**Arabidopsis thaliana IGMT5, Indole glucosinolate O-methyltransferase 5**

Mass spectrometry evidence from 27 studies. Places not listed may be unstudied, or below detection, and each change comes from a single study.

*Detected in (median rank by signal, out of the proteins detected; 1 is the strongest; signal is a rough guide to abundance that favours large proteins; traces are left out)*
  root  no. 630 of 4800 (7 studies, 260 to 1600)
  seedling  no. 1400 of 5000 (11 studies, middle half 1300 to 2000)
  whole plant  no. 1800 of 4800 (4 studies, 1100 to 4000)
  shoot  no. 2100 of 6000 (3 studies, 2000 to 2300)
  leaf epidermis  no. 2000 of 3700 (1 study)
  leaf epidermis (Arabidopsis thaliana with Fusarium graminearum)  no. 2400 of 3600 (1 study)

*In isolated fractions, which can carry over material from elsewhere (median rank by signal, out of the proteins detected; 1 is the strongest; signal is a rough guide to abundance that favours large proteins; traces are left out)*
  hypocotyl, cytosol  no. 200 of 2900 (1 study)
  cotyledon, soluble fraction  no. 270 of 1800 (1 study)

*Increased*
  chromatin-enriched fraction of 5-day-old etiolated Arabidopsis thaliana Col-0 seedling shoots; jasmonic acid vs control medium: quantified only in WT JA (n=2)
  chromatin-enriched fraction of 5-day-old etiolated Arabidopsis thaliana Col-0 seedling shoots; low phosphate with jasmonic acid vs control medium: quantified only in WT low Pi+JA (n=3)
  seeds of Arabidopsis thaliana accession Col-0; imbibed (48 h) vs after-ripened seeds, monosomal fraction: quantified only in Col IM mono (n=3)
  seedlings of Arabidopsis thaliana Col-0; 150 mM NaCl for 2 days vs untreated, in Col-0: 1.6-fold (n=3)
  Arabidopsis thaliana Col-0 plants; nitrogen starvation vs control with nitrogen: 1.6-fold (n=4)
  Arabidopsis thaliana plants; nitrogen starvation vs control with nitrogen, in atg5 knockout: 1.8-fold (n=4)
  Arabidopsis thaliana plants; nitrogen starvation vs control with nitrogen, in atg7 knockout: 1.5-fold (n=4)

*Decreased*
  seeds of Arabidopsis thaliana accession Cvi-0 vs seeds of Arabidopsis thaliana accession Col-0; Cvi-0 vs Col-0, imbibed seeds, monosomal fraction: 5.9-fold (n=3)
  seeds of Arabidopsis thaliana accession Cvi-0 vs seeds of Arabidopsis thaliana accession Col-0; Cvi-0 vs Col-0, imbibed seeds, polysomal fraction: 8-fold (n=3)

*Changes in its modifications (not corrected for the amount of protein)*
  K177 ubiquitination (K-ε-GG) (Q9SRD4): 10-day-old Arabidopsis thaliana seedlings; dexamethasone (10 µM, 6 h, VND7 induction) vs mock, in VND7-VP16-GR line: 1.9-fold lower (n=4)